# HIBCH (3-hydroxyisobutyryl-CoA hydrolase, mitochondrial), Bos taurus

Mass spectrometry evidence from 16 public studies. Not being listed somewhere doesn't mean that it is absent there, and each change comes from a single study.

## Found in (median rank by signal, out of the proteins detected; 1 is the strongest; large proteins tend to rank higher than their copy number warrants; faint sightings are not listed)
kidney  #360 of 5200 (1 study)
submandibular gland  #540 of 3100 (1 study)
8-12 cell embryo  #400 of 1600 (1 study)
4-6 cell embryo  #480 of 1600 (1 study)
rumen epithelium  #760 of 3000 (1 study)
embryo  #600 of 1700 (1 study)
myoblasts  #1100 of 4800 (1 study)
testis  #1200 of 4400 (1 study)
arcuate nucleus  #1300 of 4300 (1 study)
sperm  #960 of 1700 (3 studies, 840 to 1000)
blastocyst  #1100 of 2200 (2 studies, 780 to 1400)
granulosa cells  #1600 of 4100 (1 study)
anterior pituitary  #1500 of 3800 (1 study)

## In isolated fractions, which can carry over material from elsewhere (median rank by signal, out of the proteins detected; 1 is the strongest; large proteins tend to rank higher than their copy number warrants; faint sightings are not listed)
heart, mitochondria  #290 of 3500 (1 study)

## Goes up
pregnancy month >7 vs month 1-2 [corpus luteum of German Fleckvieh dairy cows]: 3.6x (n=8)
conventional differentiation medium vs undifferentiated myoblasts in myoblast medium [primary bovine myoblast lines derived from skeletal muscle and expanded in culture]: 1.7x (n=2)